## Tegument protein US22 (US22) in Human cytomegalovirus

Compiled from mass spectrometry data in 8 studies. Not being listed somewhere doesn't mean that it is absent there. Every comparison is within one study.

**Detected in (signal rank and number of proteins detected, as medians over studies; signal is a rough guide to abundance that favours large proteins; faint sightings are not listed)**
HFFF2 cells (Homo sapiens with Human betaherpesvirus 5)  #81 of 6800 (1 study)
fibroblasts (Homo sapiens with human cytomegalovirus)  #200 of 6600 (1 study)
fibroblasts (Homo sapiens with Human betaherpesvirus 5)  #330 of 6900 (1 study)
HFFF-TERT fibroblasts (Homo sapiens with Human betaherpesvirus 5)  #440 of 7000 (2 studies, 350 to 530)
HFFF-TERT fibroblasts (Homo sapiens with human cytomegalovirus)  #2100 of 5800 (1 study)

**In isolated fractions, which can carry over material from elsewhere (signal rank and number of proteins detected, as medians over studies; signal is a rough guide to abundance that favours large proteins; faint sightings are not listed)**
virions (Human betaherpesvirus 5 with Homo sapiens)  #330 of 2300 (2 studies, 87 to 580)
HF-TERT fibroblasts, cell surface (Homo sapiens with human cytomegalovirus)  #500 of 1700 (1 study)